Title: RAB43 (RAB43, member RAS oncogene family), Canis lupus [E2RP90]

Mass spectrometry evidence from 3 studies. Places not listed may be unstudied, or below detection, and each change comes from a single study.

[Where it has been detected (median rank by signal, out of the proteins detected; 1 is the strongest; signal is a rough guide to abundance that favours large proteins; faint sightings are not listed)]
- endothelial colony-forming cells: #4800 of 7200 (1 study)

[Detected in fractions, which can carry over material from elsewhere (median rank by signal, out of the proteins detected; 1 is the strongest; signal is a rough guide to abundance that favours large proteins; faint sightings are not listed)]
- distal colon, mucus: #130 of 3600 (1 study)
- proximal colon, mucus: #120 of 3200 (1 study)
- ileum, mucus: #170 of 3100 (1 study)
- duodenum, mucus: #180 of 3300 (1 study)
- jejunum, mucus: #210 of 3500 (1 study)
- cecum, mucus: #470 of 2700 (1 study)

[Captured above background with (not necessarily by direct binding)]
- anti-GFP pull-downs from MDCK-C7 cells expressing tagged human claudins or GFP; claudin 10b pull-down vs GFP alone: 2.8-fold (n=4)
- anti-GFP pull-downs from MDCK-C7 cells expressing tagged human claudins or GFP; claudin 12 pull-down vs GFP alone: 2.1-fold (n=4)
- anti-GFP pull-downs from MDCK-C7 cells expressing tagged human claudins or GFP; claudin 18.1 pull-down vs GFP alone: 2.3-fold (n=4)